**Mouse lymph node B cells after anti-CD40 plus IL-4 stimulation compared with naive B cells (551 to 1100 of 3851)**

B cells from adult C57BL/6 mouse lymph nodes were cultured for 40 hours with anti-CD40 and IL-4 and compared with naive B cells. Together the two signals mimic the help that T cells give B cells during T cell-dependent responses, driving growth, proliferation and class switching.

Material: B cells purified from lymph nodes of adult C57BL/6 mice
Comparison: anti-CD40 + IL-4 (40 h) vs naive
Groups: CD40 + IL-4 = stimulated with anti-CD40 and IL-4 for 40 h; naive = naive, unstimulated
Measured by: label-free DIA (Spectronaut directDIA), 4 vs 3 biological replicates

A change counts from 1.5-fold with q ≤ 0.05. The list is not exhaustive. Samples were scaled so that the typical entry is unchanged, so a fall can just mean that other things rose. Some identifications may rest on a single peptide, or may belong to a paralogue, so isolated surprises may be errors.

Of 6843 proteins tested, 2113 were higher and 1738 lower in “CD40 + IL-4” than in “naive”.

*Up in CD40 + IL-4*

| gene | fold | consistent replicates |
| --- | --- | --- |
| Gid4 | 6.4× | 4/4 |
| Prmt7 | 6.4× | 4/4 |
| Cers5 | 6.4× | 4/4 |
| Srfbp1 | 6.4× | 4/4 |
| Specc1l | 6.4× | 4/4 |
| Galnt7 | 6.3× | 4/4 |
| Traf6 | 6.3× | 4/4 |
| Bpnt2 | 6.1× | 4/4 |
| Txlna | 6.1× | 4/4 |
| Baiap2 | 6.1× | 4/4 |
| Pak4 | 6× | 4/4 |
| Vhl | 6× | 4/4 |
| Znrd2 | 6× | 4/4 |
| Mcm7 | 6× | 4/4 |
| Phf20 | 5.9× | 4/4 |
| Aven | 5.8× | 4/4 |
| Dda1 | 5.8× | 4/4 |
| Znf608 | 5.8× | 4/4 |
| Crls1 | 5.8× | 3/3 |
| Kif1b | 5.8× | 4/4 |
| Nab1 | 5.7× | 4/4 |
| Rpl22l1 | 5.7× | 4/4 |
| Rif1 | 5.7× | 4/4 |
| Mcm4 | 5.7× | 4/4 |
| Zbtb2 | 5.7× | 4/4 |
| Mcm2 | 5.7× | 4/4 |
| Pinx1 | 5.7× | 4/4 |
| Grsf1 | 5.6× | 4/4 |
| Asb6 | 5.6× | 4/4 |
| Sec22a | 5.6× | 4/4 |
| Fabp5 | 5.6× | 4/4 |
| Trafd1 | 5.6× | 4/4 |
| Knop1 | 5.6× | 4/4 |
| Gna11 | 5.6× | 4/4 |
| Igf2bp3 | 5.5× | 4/4 |
| Itgb1 | 5.5× | 4/4 |
| Ece1 | 5.5× | 4/4 |
| Txndc16 | 5.5× | 4/4 |
| Idi1 | 5.5× | 4/4 |
| Morf4l2 | 5.5× | 4/4 |
| F5 | 5.4× | 4/4 |
| Tarbp2 | 5.4× | 4/4 |
| Pcna | 5.4× | 4/4 |
| Ankib1 | 5.4× | 4/4 |
| Spc25 | 5.3× | 4/4 |
| Grpel2 | 5.3× | 4/4 |
| Cma1 | 5.3× | 2/2 |
| Cuedc2 | 5.3× | 4/4 |
| Stmn2 | 5.3× | 4/4 |
| Rbis | 5.3× | 4/4 |
| Carmil1 | 5.3× | 4/4 |
| Abcc1 | 5.3× | 4/4 |
| Tmem259 | 5.3× | 4/4 |
| Ampd2 | 5.3× | 4/4 |
| Znf728 | 5.2× | 4/4 |
| Prim1 | 5.2× | 4/4 |
| Nudt4 | 5.2× | 4/4 |
| Myof | 5.2× | 4/4 |
| Icam1 | 5.2× | 4/4 |
| Slc3a2 | 5.2× | 4/4 |
| Top2a | 5.2× | 4/4 |
| Pisd | 5.1× | 4/4 |
| Kdm3a | 5.1× | 4/4 |
| Ftsj3 | 5.1× | 4/4 |
| Edem3 | 5.1× | 4/4 |
| Kifc1 | 5.1× | 4/4 |
| Ubap2 | 5× | 4/4 |
| Yeats2 | 5× | 4/4 |
| Mrpl42 | 5× | 4/4 |
| Alkbh7 | 5× | 4/4 |
| Far1 | 5× | 4/4 |
| Siglec1 | 5× | 4/4 |
| Gbp5 | 5× | 4/4 |
| Znf511 | 5× | 4/4 |
| Prkci | 5× | 4/4 |
| Gbp7 | 4.9× | 4/4 |
| Kat14 | 4.9× | 4/4 |
| Rpl18 | 4.9× | 4/4 |
| Zup1 | 4.9× | 4/4 |
| Mvk | 4.9× | 4/4 |
| Ttf1 | 4.9× | 4/4 |
| Rlim | 4.9× | 4/4 |
| Ubn2 | 4.8× | 4/4 |
| Mkln1 | 4.8× | 4/4 |
| Lyar | 4.8× | 4/4 |
| Mrps18c | 4.8× | 4/4 |
| Gm12250 | 4.8× | 4/4 |
| Acsl4 | 4.8× | 4/4 |
| Dnajc21 | 4.8× | 4/4 |
| Pakap | 4.8× | 4/4 |
| Txndc9 | 4.8× | 4/4 |
| St6galnac4 | 4.7× | 4/4 |
| Cnnm3 | 4.7× | 4/4 |
| Golm1 | 4.7× | 4/4 |
| Pam16 | 4.7× | 4/4 |
| Atg2b | 4.7× | 4/4 |
| Npc2 | 4.7× | 4/4 |
| Cd82 | 4.7× | 4/4 |
| Slc7a1 | 4.7× | 4/4 |
| Tle4 | 4.7× | 4/4 |
| Mrm3 | 4.7× | 4/4 |
| Esf1 | 4.7× | 4/4 |
| Slc25a15 | 4.7× | 4/4 |
| Niban3 | 4.6× | 4/4 |
| Mif | 4.6× | 4/4 |
| Slc33a1 | 4.6× | 4/4 |
| Mfsd1 | 4.6× | 4/4 |
| Dock5 | 4.6× | 4/4 |
| Dhfr | 4.6× | 4/4 |
| Znf598 | 4.6× | 4/4 |
| Shmt2 | 4.6× | 4/4 |
| Usp32 | 4.6× | 4/4 |
| Ambra1 | 4.6× | 4/4 |
| Noc3l | 4.6× | 4/4 |
| Nsdhl | 4.6× | 4/4 |
| Zfp809 | 4.6× | 4/4 |
| Itpk1 | 4.6× | 4/4 |
| Orc4 | 4.5× | 4/4 |
| Arid5b | 4.5× | 4/4 |
| Bst2 | 4.5× | 4/4 |
| Iqcb1 | 4.5× | 4/4 |
| Kdm5c | 4.5× | 4/4 |
| Rpl4 | 4.5× | 4/4 |
| Mettl6 | 4.5× | 4/4 |
| Fasn | 4.5× | 4/4 |
| Ly75 | 4.5× | 4/4 |
| Oxa1l | 4.4× | 4/4 |
| Larp1 | 4.4× | 4/4 |
| Nolc1 | 4.4× | 4/4 |
| Basp1 | 4.4× | 4/4 |
| Mad2l1 | 4.4× | 4/4 |
| Uqcc1 | 4.4× | 4/4 |
| Ybx3 | 4.4× | 4/4 |
| Srpk1 | 4.3× | 4/4 |
| Glipr2 | 4.3× | 4/4 |
| Cop1 | 4.3× | 4/4 |
| Entpd6 | 4.3× | 4/4 |
| Cpox | 4.3× | 4/4 |
| Rpl37 | 4.3× | 4/4 |
| Cep131 | 4.3× | 4/4 |
| Fcer2 | 4.3× | 4/4 |
| Aacs | 4.3× | 4/4 |
| Usp33 | 4.3× | 4/4 |
| Cdk2ap1 | 4.3× | 4/4 |
| Egln1 | 4.3× | 4/4 |
| Tmem39b | 4.2× | 4/4 |
| Amfr | 4.2× | 4/4 |
| Lpp | 4.2× | 4/4 |
| Znf330 | 4.2× | 4/4 |
| Pdp2 | 4.2× | 4/4 |
| Ltv1 | 4.2× | 4/4 |
| Ddx28 | 4.2× | 4/4 |
| Sclt1 | 4.2× | 4/4 |
| Atrip | 4.1× | 4/4 |
| Traf4 | 4.1× | 4/4 |
| Pola2 | 4.1× | 4/4 |
| Pex6 | 4.1× | 4/4 |
| Atxn10 | 4.1× | 4/4 |
| Slc38a1 | 4.1× | 4/4 |
| Romo1 | 4.1× | 4/4 |
| Rpl15 | 4.1× | 4/4 |
| Pcgf5 | 4.1× | 4/4 |
| Snupn | 4.1× | 4/4 |
| Katna1 | 4.1× | 4/4 |
| Cep63 | 4.1× | 4/4 |
| Slc25a17 | 4.1× | 4/4 |
| Dnajb12 | 4.1× | 4/4 |
| Nsd1 | 4.1× | 4/4 |
| Pros1 | 4.1× | 4/4 |
| Pms1 | 4× | 4/4 |
| Cnot4 | 4× | 4/4 |
| Arl6ip1 | 4× | 4/4 |
| Ankrd49 | 4× | 4/4 |
| Odf2l | 4× | 4/4 |
| Srgap2 | 4× | 4/4 |
| Man1a2 | 4× | 4/4 |
| Ppan | 4× | 4/4 |
| Dgcr8 | 4× | 4/4 |
| Gpcpd1 | 4× | 4/4 |
| Ankrd17 | 4× | 4/4 |
| Rab35 | 3.9× | 4/4 |
| Rps6kc1 | 3.9× | 4/4 |
| Pnkd | 3.9× | 4/4 |
| Naa25 | 3.9× | 4/4 |
| Ice1 | 3.9× | 4/4 |
| Polr1b | 3.9× | 4/4 |
| Prag1 | 3.9× | 4/4 |
| Traf3 | 3.9× | 4/4 |
| Dcp2 | 3.9× | 4/4 |
| Hic2 | 3.9× | 4/4 |
| Sco2 | 3.9× | 4/4 |
| Mdn1 | 3.9× | 4/4 |
| Marf1 | 3.8× | 4/4 |
| Polrmt | 3.8× | 4/4 |
| Dhrsx | 3.8× | 4/4 |
| Acot7 | 3.8× | 4/4 |
| Dhx33 | 3.8× | 4/4 |
| Gspt2 | 3.8× | 4/4 |
| Srm | 3.8× | 4/4 |
| Foxk2 | 3.8× | 4/4 |
| Mt2 | 3.8× | 4/4 |
| Cd40 | 3.8× | 4/4 |
| Trim27 | 3.8× | 4/4 |
| Asnsd1 | 3.8× | 4/4 |
| Rplp1 | 3.8× | 4/4 |
| Pc | 3.8× | 4/4 |

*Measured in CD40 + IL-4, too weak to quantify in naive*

| gene | replicates detected |
| --- | --- |
| Kif18b | 4/4 |
| Cnot6 | 4/4 |
| Wdr62 | 4/4 |
| Jun | 4/4 |
| Firrm | 4/4 |
| Fam185a | 4/4 |
| Qsox2 | 4/4 |
| Dhrs13 | 4/4 |
| Mt1 | 4/4 |
| Eps8 | 4/4 |
| Tmem131 | 4/4 |
| Brf1 | 4/4 |
| Fads1 | 4/4 |
| Aurka | 4/4 |
| Pim1 | 4/4 |
| Akap1 | 4/4 |
| Srebf2 | 4/4 |
| Nabp1 | 4/4 |
| Tjp2 | 4/4 |
| Dnaaf2 | 4/4 |
| Klhl25 | 4/4 |
| Gen1 | 4/4 |
| Cks1b | 4/4 |
| Pycr1 | 4/4 |
| Arhgap19 | 4/4 |
| Cks2 | 4/4 |
| Map3k20 | 4/4 |
| Plod3 | 4/4 |
| Il2ra | 4/4 |
| Ccnb2 | 4/4 |
| Sgo1 | 4/4 |
| Mis12 | 4/4 |
| Polr2f | 4/4 |
| Ak6 | 4/4 |
| Pgpep1 | 4/4 |
| Mgme1 | 4/4 |
| Lrr1 | 4/4 |
| Bora | 4/4 |
| Cflar | 4/4 |
| Dnajc15 | 4/4 |
| Chrna4 | 4/4 |
| Cfp | 4/4 |
| Hpgds | 4/4 |
| Mib1 | 4/4 |
| Wee1 | 4/4 |
| Hivep3 | 4/4 |
| Cry1 | 4/4 |
| Fbxo5 | 4/4 |
| Socs2 | 4/4 |
| Sass6 | 4/4 |
| Recql4 | 4/4 |
| Cldnd1 | 4/4 |
| Alkbh6 | 4/4 |
| Slf2 | 4/4 |
| Plekhf1 | 4/4 |
| Fanca | 4/4 |
| Repin1 | 4/4 |
| Gpsm3 | 4/4 |
| Haspin | 4/4 |
| Camsap1 | 4/4 |
| Abcb6 | 4/4 |
| Slc23a2 | 4/4 |
| Bard1 | 4/4 |
| Ift140 | 4/4 |
| Zranb3 | 4/4 |
| Mrpl35 | 4/4 |
| Larp1b | 4/4 |
| Coq10b | 4/4 |
| Tcf4 | 4/4 |
| Cbx2 | 4/4 |
| Q99KU6 | 4/4 |
| Kif5c | 4/4 |
| Selplg | 4/4 |
| Ska1 | 4/4 |
| Orai1 | 4/4 |
| Nsl1 | 4/4 |
| Dctpp1 | 4/4 |
| Pyroxd1 | 4/4 |
| Prr11 | 4/4 |
| Knl1 | 4/4 |
| Siva1 | 4/4 |
| Mtbp | 4/4 |
| Cramp1 | 4/4 |
| Zeb2 | 4/4 |
| Kif14 | 4/4 |
| Galnt4 | 4/4 |
| Cep85 | 4/4 |
| Nt5dc2 | 4/4 |
| Zzz3 | 4/4 |
| Akirin2 | 4/4 |
| Tet2 | 4/4 |
| Usp37 | 4/4 |
| Stx11 | 4/4 |
| Gcsh | 4/4 |
| Jaml | 4/4 |
| Net1 | 4/4 |
| Fads2 | 4/4 |
| Gan | 4/4 |
| Sumf1 | 4/4 |
| Ralgapa2 | 4/4 |
| Hpse | 4/4 |
| Batf | 4/4 |
| Gfi1 | 4/4 |
| Stxbp1 | 4/4 |
| Mef2b | 4/4 |
| Neil3 | 4/4 |
| Cenpk | 4/4 |
| Atp13a3 | 4/4 |
| Psmc3ip | 4/4 |
| Gem | 4/4 |
| Sirpa | 4/4 |
| S100pbp | 4/4 |
| Map2 | 4/4 |
| Vps37c | 4/4 |
| Per1 | 4/4 |
| Notch1 | 4/4 |
| Sipa1l3 | 4/4 |
| Tulp3 | 4/4 |
| Ticrr | 4/4 |
| Sema7a | 4/4 |
| Cenps | 4/4 |
| Alas1 | 4/4 |
| Rpp21 | 4/4 |
| Donson | 4/4 |
| Ing4 | 4/4 |
| Polh | 4/4 |
| Armcx3 | 4/4 |
| Clk1 | 4/4 |
| Znf277 | 4/4 |
| Psrc1 | 4/4 |
| Rp1 | 4/4 |
| Xirp2 | 4/4 |
| Uxs1 | 4/4 |
| Tyw3 | 4/4 |
| Cdc7 | 4/4 |
| Zkscan1 | 4/4 |
| Yipf6 | 4/4 |

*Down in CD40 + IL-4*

| symbol | fold | consistent replicates |
| --- | --- | --- |
| Kansl2 | 5.1× | 4/4 |
| Pcyox1 | 5.1× | 4/4 |
| RtcA | 5.1× | 4/4 |
| H3-5 | 5× | 4/4 |
| Pcif1 | 5× | 4/4 |
| Znf652 | 5× | 4/4 |
| Ssh1 | 5× | 4/4 |
| Pitpnm1 | 5× | 4/4 |
| Rin3 | 5× | 4/4 |
| Fcmr | 5× | 3/3 |
| Ap1s2 | 5× | 4/4 |
| Fgr | 4.9× | 4/4 |
| Gpd1l | 4.9× | 4/4 |
| Ccr6 | 4.9× | 2/2 |
| Igf2 | 4.9× | 4/4 |
| Poc5 | 4.9× | 4/4 |
| Pfkfb4 | 4.9× | 4/4 |
| Proser1 | 4.9× | 4/4 |
| Thbs1 | 4.9× | 4/4 |
| Il16 | 4.9× | 4/4 |
| Ncoa1 | 4.8× | 2/2 |
| Mecp2 | 4.8× | 4/4 |
| Ubac2 | 4.8× | 4/4 |
| Tmsb4x | 4.8× | 4/4 |
| Hmces | 4.8× | 4/4 |
| Gpat3 | 4.8× | 4/4 |
| Syk | 4.8× | 4/4 |
| Thbs4 | 4.7× | 4/4 |
| Irak3 | 4.7× | 4/4 |
| Ube2t | 4.7× | 4/4 |
| Ap3m2 | 4.7× | 4/4 |
| Wdr47 | 4.7× | 3/3 |
| Ripor2 | 4.7× | 4/4 |
| Znf260 | 4.7× | 2/2 |
| Git2 | 4.7× | 4/4 |
| Crem | 4.6× | 4/4 |
| Add3 | 4.6× | 4/4 |
| H2bc21 | 4.6× | 4/4 |
| Zdbf2 | 4.6× | 3/3 |
| Thumpd2 | 4.6× | 4/4 |
| Inpp5e | 4.5× | 3/3 |
| Gdpgp1 | 4.5× | 4/4 |
| Cybc1 | 4.5× | 4/4 |
| Plcb2 | 4.5× | 4/4 |
| Fcsk | 4.5× | 4/4 |
| Pigv | 4.5× | 3/3 |
| Anxa5 | 4.5× | 4/4 |
| Tprkb | 4.5× | 4/4 |
| Hgfac | 4.5× | 2/2 |
| Aldh2 | 4.5× | 4/4 |
| Gimap7 | 4.4× | 4/4 |
| Abcg1 | 4.4× | 3/3 |
| Pgm2 | 4.4× | 4/4 |
| Faah | 4.4× | 4/4 |
| Gstm1 | 4.4× | 4/4 |
| Fbln1 | 4.4× | 4/4 |
| Fbxl8 | 4.4× | 4/4 |
| Paxx | 4.4× | 4/4 |
| Nfyb | 4.4× | 4/4 |
| Dffb | 4.3× | 4/4 |
| Mtnd5 | 4.3× | 4/4 |
| Prkd1 | 4.3× | 2/2 |
| Acp5 | 4.3× | 4/4 |
| Prdm1 | 4.3× | 4/4 |
| Klhl36 | 4.3× | 4/4 |
| Sharpin | 4.3× | 4/4 |
| Rad9a | 4.3× | 4/4 |
| Usb1 | 4.3× | 4/4 |
| Nsmce1 | 4.3× | 4/4 |
| Dusp3 | 4.3× | 4/4 |
| Taf13 | 4.2× | 2/2 |
| Haao | 4.2× | 4/4 |
| Sorl1 | 4.2× | 4/4 |
| Acaa2 | 4.2× | 4/4 |
| Rbbp9 | 4.2× | 4/4 |
| Ube2d1 | 4.2× | 4/4 |
| Ap1s3 | 4.2× | 4/4 |
| Arhgap9 | 4.2× | 4/4 |
| A2m | 4.1× | 4/4 |
| Aldh3a2 | 4.1× | 4/4 |
| Jmjd7 | 4.1× | 4/4 |
| Epsti1 | 4.1× | 4/4 |
| Mthfs | 4.1× | 4/4 |
| Dgka | 4.1× | 4/4 |
| Idnk | 4.1× | 4/4 |
| Nat2 | 4× | 4/4 |
| Cbx8 | 4× | 4/4 |
| Rhbdf2 | 4× | 4/4 |
| Rab6b | 4× | 4/4 |
| Sh3bgrl3 | 4× | 4/4 |
| Irak2 | 4× | 4/4 |
| Bank1 | 4× | 4/4 |
| Card6 | 4× | 4/4 |
| Spi1 | 4× | 4/4 |
| Pecam1 | 3.9× | 4/4 |
| Prr14 | 3.9× | 4/4 |
| Fbxo22 | 3.9× | 4/4 |
| Ddah2 | 3.9× | 4/4 |
| Sfxn3 | 3.9× | 4/4 |
| Mapk11 | 3.9× | 4/4 |
| Blk | 3.9× | 4/4 |
| Add1 | 3.9× | 4/4 |
| Acsf2 | 3.9× | 4/4 |
| Macroh2a1 | 3.9× | 4/4 |
| Mcl1 | 3.9× | 4/4 |
| Fcgrt | 3.9× | 2/2 |
| Tktl2 | 3.9× | 4/4 |
| Hp1bp3 | 3.9× | 4/4 |
| Fahd1 | 3.9× | 4/4 |
| Pnkp | 3.9× | 4/4 |
| Fmo5 | 3.9× | 3/3 |
| Fmnl1 | 3.9× | 4/4 |
| Igh-VJ558 | 3.9× | 4/4 |
| Pdcd4 | 3.9× | 4/4 |
| Neil1 | 3.9× | 4/4 |
| H1-3 | 3.9× | 4/4 |
| Znf512 | 3.8× | 4/4 |
| Sh3kbp1 | 3.8× | 4/4 |
| Ly6d | 3.8× | 4/4 |
| Sirt7 | 3.8× | 4/4 |
| Shpk | 3.8× | 3/3 |
| Lmnb2 | 3.8× | 4/4 |
| Mbd4 | 3.8× | 4/4 |
| Trim59 | 3.8× | 4/4 |
| Dnm3 | 3.8× | 4/4 |
| Wdr13 | 3.8× | 4/4 |
| Jakmip1 | 3.8× | 4/4 |
| Crip1 | 3.8× | 4/4 |
| Serpinc1 | 3.7× | 4/4 |
| Ano10 | 3.7× | 4/4 |
| Nr3c1 | 3.7× | 4/4 |
| ODAD3 | 3.7× | 4/4 |
| Ptk2b | 3.7× | 4/4 |
| Arhgap4 | 3.7× | 4/4 |
| Dynlt3 | 3.7× | 4/4 |
| Znf385a | 3.7× | 4/4 |
| Chkb | 3.7× | 4/4 |
| Mdh1 | 3.7× | 4/4 |
| Zmynd11 | 3.7× | 4/4 |
| Nudt16 | 3.7× | 4/4 |
| Dgat1 | 3.7× | 2/2 |
| Icoslg | 3.7× | 4/4 |
| Tnfaip8l2 | 3.7× | 4/4 |
| Arhgap26 | 3.7× | 4/4 |
| Slc27a4 | 3.7× | 4/4 |
| Ago1 | 3.7× | 4/4 |
| Rigi | 3.7× | 4/4 |
| Fis1 | 3.6× | 4/4 |
| Pml | 3.6× | 4/4 |
| Uckl1 | 3.6× | 4/4 |
| Cryl1 | 3.6× | 4/4 |
| Glyctk | 3.6× | 4/4 |
| Kdelr1 | 3.6× | 4/4 |
| Tmt1a | 3.6× | 2/2 |
| Ebag9 | 3.6× | 4/4 |
| Bin1 | 3.6× | 4/4 |
| Dap | 3.6× | 4/4 |
| Prdx5 | 3.6× | 4/4 |
| Lgals1 | 3.6× | 4/4 |
| Tigd2 | 3.6× | 4/4 |
| Cyfip1 | 3.6× | 4/4 |
| Ezh1 | 3.6× | 4/4 |
| Rnaseh1 | 3.6× | 4/4 |
| Abraxas1 | 3.6× | 4/4 |
| Prorsd1 | 3.6× | 4/4 |
| Rras | 3.6× | 4/4 |
| Fam32a | 3.6× | 4/4 |
| Ncf4 | 3.5× | 4/4 |
| Atp8a1 | 3.5× | 4/4 |
| Lactb | 3.5× | 4/4 |
| Myh11 | 3.5× | 3/3 |
| Dennd2d | 3.5× | 4/4 |
| Tbc1d10c | 3.5× | 4/4 |
| Fn3krp | 3.5× | 4/4 |
| Brms1l | 3.5× | 4/4 |
| Dapk3 | 3.5× | 4/4 |
| Rassf5 | 3.5× | 4/4 |
| Tf | 3.5× | 3/3 |
| Msl3 | 3.5× | 4/4 |
| Hnrnph2 | 3.5× | 4/4 |
| Pou2f2 | 3.5× | 4/4 |
| Cotl1 | 3.5× | 4/4 |
| Vrk3 | 3.5× | 4/4 |
| Arhgap45 | 3.5× | 4/4 |
| Gpx1 | 3.5× | 4/4 |
| Cep78 | 3.5× | 3/3 |
| Tgfbrap1 | 3.5× | 4/4 |
| Rhoh | 3.5× | 4/4 |
| Siglec10 | 3.4× | 4/4 |
| Phospho2 | 3.4× | 4/4 |
| Lgals9 | 3.4× | 4/4 |
| Inpp5f | 3.4× | 4/4 |
| H1-5 | 3.4× | 4/4 |
| Acss2 | 3.4× | 4/4 |
| Senp7 | 3.4× | 4/4 |
| Vim | 3.4× | 4/4 |
| Grap2 | 3.4× | 4/4 |
| Eml1 | 3.4× | 4/4 |
| Ddx59 | 3.4× | 4/4 |
| Oxr1 | 3.4× | 4/4 |
| Rprd1b | 3.4× | 4/4 |
| Stk11ip | 3.4× | 4/4 |
| Tuba4a | 3.4× | 4/4 |
| Limd2 | 3.4× | 4/4 |
| Thap11 | 3.4× | 4/4 |
| Agpat2 | 3.4× | 2/2 |
| Trp53i11 | 3.4× | 4/4 |